# Arabidopsis thaliana GLPK (Glycerol kinase) [Q9M8L4]

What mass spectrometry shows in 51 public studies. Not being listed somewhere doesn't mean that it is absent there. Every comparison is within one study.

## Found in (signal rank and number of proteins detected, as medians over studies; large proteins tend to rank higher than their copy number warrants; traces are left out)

root  rank 490 of 5700 (6 studies, 260 to 1000)
leaf epidermis  rank 890 of 3700 (1 study)
cell suspension culture  rank 1000 of 4800 (1 study)
whole plant  rank 1100 of 4500 (4 studies, 560 to 2000)
seedling  rank 1100 of 4000 (17 studies, middle half 790 to 1600)
leaf epidermis (Arabidopsis thaliana with Fusarium graminearum)  rank 1100 of 3600 (1 study)
shoot  rank 1300 of 4400 (5 studies, 620 to 1900)
seed  rank 1800 of 7800 (1 study)
cultured cells  rank 1800 of 5100 (2 studies, 1200 to 2400)
leaf  rank 1600 of 3100 (8 studies, middle half 1500 to 1700)
rosette  rank 1900 of 3800 (3 studies, 1400 to 1900)
seedling (Arabidopsis thaliana with Actinacidiphila cocklensis)  rank 1600 of 2400 (1 study)
dry seed  rank 1800 of 2800 (1 study)
mature pollen  rank 2300 of 3700 (1 study)

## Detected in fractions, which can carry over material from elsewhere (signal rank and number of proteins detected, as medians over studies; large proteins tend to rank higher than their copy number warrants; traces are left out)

hypocotyl, cytosol  rank 190 of 2900 (1 study)
cotyledon, soluble fraction  rank 300 of 1800 (1 study)
seed, monosomes  rank 1200 of 6300 (1 study)
seed, polysomes  rank 1600 of 6400 (1 study)
cell suspension culture, soluble fraction  rank 1700 of 6000 (1 study)

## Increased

pNHP1 line vs wild type, in leaves of 28-day-old Arabidopsis thaliana plants: 1.8x (n=3)
pNHP2 line vs wild type, in leaves of 28-day-old Arabidopsis thaliana plants: 1.9x (n=3)
imbibed (48 h) vs after-ripened seeds, monosomal fraction, in seeds of Arabidopsis thaliana accession Col-0: 4.4x (n=3)
imbibed (48 h) vs freshly harvested seeds, polysomal fraction, in seeds of Arabidopsis thaliana accession Col-0: 3.9x (n=3)
bpg2 mutant with heterozygous uS10c deletion vs wild type, in 3-day-old Arabidopsis thaliana seedlings: 1.8x (n=3)
lincomycin vs untreated, in Col-0, in 6-day-old Arabidopsis thaliana Col-0 seedlings: 1.5x (n=3)
var1-1 mutant vs wild type, under cold stress at 12 °C, in whole Arabidopsis thaliana plants: 2.4x (n=3)
carbon starvation vs control with carbon, in Arabidopsis thaliana Col-0 plants: 1.5x (n=4)
carbon starvation vs control with carbon, in atg5 knockout, in Arabidopsis thaliana plants: 1.7x (n=4)
carbon starvation vs control with carbon, in atg7 knockout, in Arabidopsis thaliana plants: 1.7x (n=4)
carbon starvation vs control with carbon, in atg8 nine-gene mutant, in Arabidopsis thaliana plants: 1.9x (n=4)

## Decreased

Cvi-0 vs Col-0, imbibed seeds, monosomal fraction, in seeds of Arabidopsis thaliana accession Cvi-0 vs seeds of Arabidopsis thaliana accession Col-0: 2.1x (n=3)
Cvi-0 vs Col-0, imbibed seeds, polysomal fraction, in seeds of Arabidopsis thaliana accession Cvi-0 vs seeds of Arabidopsis thaliana accession Col-0: 2.1x (n=3)

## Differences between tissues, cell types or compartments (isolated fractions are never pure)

purified trichomes vs trichome-depleted leaf, in Arabidopsis thaliana: 6.4x higher (n=4)